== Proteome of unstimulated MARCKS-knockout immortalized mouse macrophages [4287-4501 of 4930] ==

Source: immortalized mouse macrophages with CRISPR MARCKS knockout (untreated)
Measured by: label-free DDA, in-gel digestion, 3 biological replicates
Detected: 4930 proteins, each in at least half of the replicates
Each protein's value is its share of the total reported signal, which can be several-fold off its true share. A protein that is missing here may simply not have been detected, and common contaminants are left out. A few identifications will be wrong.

Ppm1b [P36993] — 3 ppm
Pex6 [Q99LC9] — 3 ppm
Cyb5r4 [Q3TDX8] — 3 ppm
Heatr5b [Q8C547] — 3 ppm
Arl6 [O88848] — 3 ppm
Trappc13 [Q3TIR1] — 3 ppm
Pank2 [Q7M753] — 3 ppm
Chtf18 [Q8BIW9] — 3 ppm
Ino80c [Q8BHA0] — 3 ppm, seen in 2 of 3
Slc15a3 [Q8BPX9] — 3 ppm
Ramac [Q9CQY2] — 3 ppm
Trim26 [Q99PN3] — 3 ppm
Nxt1 [Q9QZV9] — 2.9 ppm
Chmp5 [Q9D7S9] — 2.9 ppm
Sirt5 [Q8K2C6] — 2.9 ppm
Mapk8 [Q91Y86] — 2.9 ppm
Mcfd2 [Q8K5B2] — 2.9 ppm
Txndc15 [Q6P6J9] — 2.9 ppm, seen in 2 of 3
Atg101 [Q9D8Z6] — 2.9 ppm
Slc44a1 [Q6X893] — 2.9 ppm
Mdc1 [Q5PSV9] — 2.9 ppm
Dpcd [Q8BPA8] — 2.9 ppm
Smndc1 [Q8BGT7] — 2.9 ppm
Ogfr [Q99PG2] — 2.9 ppm
Secisbp2l [Q6A098] — 2.9 ppm
Inpp5f [Q8CDA1] — 2.9 ppm
Itprip [Q3TNL8] — 2.9 ppm
Slc33a1 [Q99J27] — 2.9 ppm
Aldh6a1 [Q9EQ20] — 2.9 ppm
Trmt44 [Q9D2Q2] — 2.9 ppm
Prcp [Q7TMR0] — 2.9 ppm
Vti1a [O89116] — 2.9 ppm
Rnf25 [Q9QZR0] — 2.9 ppm, seen in 2 of 3
Tor1a [Q9ER39] — 2.9 ppm
Polr3d [Q91WD1] — 2.8 ppm
Med15 [Q924H2] — 2.8 ppm
Cpeb4 [Q7TN98] — 2.8 ppm
Cenpe [Q6RT24] — 2.8 ppm
Hps6 [Q8BLY7] — 2.8 ppm, seen in 2 of 3
Limd1 [Q9QXD8] — 2.8 ppm
Ncapd3 [Q6ZQK0] — 2.8 ppm
Elp5 [Q99L85] — 2.8 ppm, seen in 2 of 3
Nde1 [Q9CZA6] — 2.8 ppm
Agap3 [Q8VHH5] — 2.8 ppm
Helz2 [E9QAM5] — 2.8 ppm
Epm2aip1 [Q8VEH5] — 2.8 ppm
Slc35f6 [Q8VE96] — 2.8 ppm
Hook3 [Q8BUK6] — 2.8 ppm
Fxn [O35943] — 2.8 ppm
Fmn1 [Q05860] — 2.8 ppm
Ca13 [Q9D6N1] — 2.8 ppm
Washc3 [Q9CR27] — 2.7 ppm
Selenos [Q9BCZ4] — 2.7 ppm
Pmf1 [Q9CPV5] — 2.7 ppm
Eaf1 [Q9D4C5] — 2.7 ppm
Stat5b [P42232] — 2.7 ppm
Bag3 [Q9JLV1] — 2.7 ppm
Fam20c [Q5MJS3] — 2.7 ppm
Ikbkg [O88522] — 2.7 ppm, seen in 2 of 3
Ubr1 [O70481] — 2.7 ppm
Cinp [Q9D0V8] — 2.7 ppm
Trafd1 [Q3UDK1] — 2.7 ppm
Rnf115 [Q9D0C1] — 2.7 ppm
Rsrc2 [A2RTL5] — 2.7 ppm
Pnpla6 [Q3TRM4] — 2.7 ppm
Gnptg [Q6S5C2] — 2.7 ppm
Q3TQI7 Splicing factor C9orf78 homolog — 2.7 ppm
Clec4a [Q9QZ15] — 2.7 ppm
Mafg [O54790] — 2.7 ppm
Dennd6a [Q8BH65] — 2.7 ppm
Wwp2 [Q9DBH0] — 2.7 ppm
Ndufaf3 [Q9JKL4] — 2.7 ppm
Isoc2b [Q9DCC7] — 2.7 ppm
Irgq [Q8VIM9] — 2.7 ppm, seen in 2 of 3
Zmat2 [Q9CPW7] — 2.6 ppm
Abi2 [P62484] — 2.6 ppm
Spred1 [Q924S8] — 2.6 ppm
Acss1 [Q99NB1] — 2.6 ppm
Adat3 [Q6PAT0] — 2.6 ppm, seen in 2 of 3
Chmp1b1 [Q99LU0] — 2.6 ppm, seen in 2 of 3
Traf2 [P39429] — 2.6 ppm
Kin [Q8K339] — 2.6 ppm
Akt1s1 [Q9D1F4] — 2.6 ppm
Ppt2 [O35448] — 2.6 ppm
Polr3g [Q6NXY9] — 2.6 ppm, seen in 2 of 3
Tmem68 [Q9D850] — 2.6 ppm
Polr1h [Q791N7] — 2.6 ppm, seen in 2 of 3
Stk38l [Q7TSE6] — 2.6 ppm
Mgat1 [P27808] — 2.6 ppm
Agfg2 [Q80WC7] — 2.6 ppm
Gpatch4 [Q3TFK5] — 2.6 ppm
Rbbp9 [O88851] — 2.6 ppm
Setd1a [E9PYH6] — 2.6 ppm
Irak2 [Q8CFA1] — 2.6 ppm, seen in 2 of 3
Rcsd1 [Q3UZA1] — 2.6 ppm
Pofut2 [Q8VHI3] — 2.6 ppm
Fpgs [P48760] — 2.6 ppm
Daxx [O35613] — 2.6 ppm
Coil [Q5SU73] — 2.6 ppm
Pex16 [Q91XC9] — 2.6 ppm
Dctn6 [Q9WUB4] — 2.5 ppm
Sh2b2 [Q9JID9] — 2.5 ppm
Oard1 [Q8R5F3] — 2.5 ppm
Whr1 [Q9JHN8] — 2.5 ppm
Cast [P51125] — 2.5 ppm
Med11 [Q9D8C6] — 2.5 ppm
Igf2bp3 [Q9CPN8] — 2.5 ppm
Kct2 [Q8K201] — 2.5 ppm
Tango6 [Q8C3S2] — 2.5 ppm
Col1a2 [Q01149] — 2.5 ppm
Nufip1 [Q9QXX8] — 2.5 ppm
Hdac6 [Q9Z2V5] — 2.5 ppm
Fcsk [Q7TMC8] — 2.5 ppm
Rbck1 [Q9WUB0] — 2.5 ppm
Rasal3 [Q8C2K5] — 2.5 ppm
Sp110 [Q8BVK9] — 2.5 ppm
Foxp1 [P58462] — 2.5 ppm
Pimreg [Q8BFY7] — 2.5 ppm
Snx15 [Q91WE1] — 2.5 ppm
Psme4 [Q5SSW2] — 2.5 ppm, seen in 2 of 3
Efr3a [Q8BG67] — 2.5 ppm
Phf8 [Q80TJ7] — 2.5 ppm
Slc7a2 [P18581] — 2.5 ppm
Isg20l2 [Q3U1G5] — 2.4 ppm
Fhip2a [Q8CDM8] — 2.4 ppm
Atxn2 [O70305] — 2.4 ppm
Pphln1 [Q8K2H1] — 2.4 ppm
Snx24 [Q9CRB0] — 2.4 ppm
Sestd1 [Q80UK0] — 2.4 ppm
Tfb1m [Q8JZM0] — 2.4 ppm
Sugp1 [Q8CH02] — 2.4 ppm
Ttc9c [Q810A3] — 2.4 ppm, seen in 2 of 3
Gna12 [P27600] — 2.4 ppm
Ccdc127 [Q3TC33] — 2.4 ppm
Mcee [Q9D1I5] — 2.4 ppm
Erg28 [Q9ERY9] — 2.4 ppm
Q6PIU9 Uncharacterized protein FLJ45252 homolog — 2.4 ppm
Atp7a [Q64430] — 2.4 ppm, seen in 2 of 3
Runx3 [Q64131] — 2.4 ppm, seen in 2 of 3
Orc6 [Q9WUJ8] — 2.4 ppm
Znf687 [Q9D2D7] — 2.4 ppm
Uevld [Q3U1V6] — 2.4 ppm
Phka1 [P18826] — 2.4 ppm
Rmnd5a [Q80YQ8] — 2.4 ppm
Trmt11 [Q9CWH5] — 2.4 ppm
Zfp36l2 [P23949] — 2.4 ppm
Cdc34 [Q8CFI2] — 2.4 ppm, seen in 2 of 3
Myh1 [Q5SX40] — 2.4 ppm
Eml3 [Q8VC03] — 2.4 ppm
Exoc6b [A6H5Z3] — 2.3 ppm
Arhgap22 [Q8BL80] — 2.3 ppm
Gga3 [Q8BMI3] — 2.3 ppm
Zdhhc21 [Q9D270] — 2.3 ppm
Map4k4 [P97820] — 2.3 ppm
Tdrd3 [Q91W18] — 2.3 ppm, seen in 2 of 3
Ppp3cb [P48453] — 2.3 ppm
Shprh [Q7TPQ3] — 2.3 ppm
Nme6 [O88425] — 2.3 ppm
Recql4 [Q75NR7] — 2.3 ppm
Pdpk1 [Q9Z2A0] — 2.3 ppm
Rbm33 [Q9CXK9] — 2.3 ppm
Med8 [Q9D7W5] — 2.3 ppm
Slain2 [Q8CI08] — 2.3 ppm
Fancd2 [Q80V62] — 2.3 ppm
Tsr3 [Q5HZH2] — 2.3 ppm
Ptpn9 [O35239] — 2.3 ppm
Asb6 [Q91ZU1] — 2.3 ppm
Dctn5 [Q9QZB9] — 2.3 ppm
Tgfb1 [P04202] — 2.3 ppm
Ckap2l [Q7TS74] — 2.3 ppm
Timm17a [Q9Z0V8] — 2.3 ppm
Pias1 [O88907] — 2.2 ppm
Sumf1 [Q8R0F3] — 2.2 ppm
Thg1l [Q9CY52] — 2.2 ppm
Slc27a4 [Q91VE0] — 2.2 ppm
Usp1 [Q8BJQ2] — 2.2 ppm
Sbf1 [Q6ZPE2] — 2.2 ppm
Nkap [Q9D0F4] — 2.2 ppm, seen in 2 of 3
Ppl [Q9R269] — 2.2 ppm
Gxylt1 [Q3UHH8] — 2.1 ppm
Ppfia2 [Q8BSS9] — 2.1 ppm, seen in 2 of 3
Ydjc [Q14BV6] — 2.1 ppm
Pole2 [O54956] — 2.1 ppm
Calhm2 [Q8VEC4] — 2.1 ppm
Tssc4 [Q9JHE7] — 2.1 ppm
Rybp [Q8CCI5] — 2.1 ppm
Rfk [Q8CFV9] — 2.1 ppm
Sra1 [Q80VJ2] — 2.1 ppm
Tle3 [Q08122] — 2.1 ppm
Nudt14 [Q9D142] — 2.1 ppm, seen in 2 of 3
Acad11 [Q80XL6] — 2.1 ppm, seen in 2 of 3
Hdgfl2 [Q3UMU9] — 2.1 ppm
Aldh7a1 [Q9DBF1] — 2.1 ppm
Meaf6 [Q2VPQ9] — 2.1 ppm, seen in 2 of 3
Slc27a1 [Q60714] — 2.1 ppm
Knl1 [Q66JQ7] — 2 ppm
Dtnbp1 [Q91WZ8] — 2 ppm
Wdfy3 [Q6VNB8] — 2 ppm
Pol [P10400] — 2 ppm, seen in 2 of 3
Bloc1s3 [Q5U5M8] — 2 ppm, seen in 2 of 3
Ints12 [Q9D168] — 2 ppm
Mettl26 [Q9DCS2] — 2 ppm
Ankrd13a [Q80UP5] — 2 ppm
Amd1 [P0DMN7] — 2 ppm
Kansl2 [Q8BQR4] — 2 ppm
Brd1 [G5E8P1] — 2 ppm
Alkbh6 [Q8K2U2] — 2 ppm, seen in 2 of 3
Q3U6N9 UPF0488 protein C8orf33 homolog — 2 ppm, seen in 2 of 3
Fdft1 [P53798] — 2 ppm
Hspbap1 [Q8BK58] — 2 ppm, seen in 2 of 3
Seh1l [Q8R2U0] — 2 ppm
Smg5 [Q6ZPY2] — 2 ppm
Guk1 [Q64520] — 2 ppm
Qpctl [Q8BH73] — 1.9 ppm
Il16 [O54824] — 1.9 ppm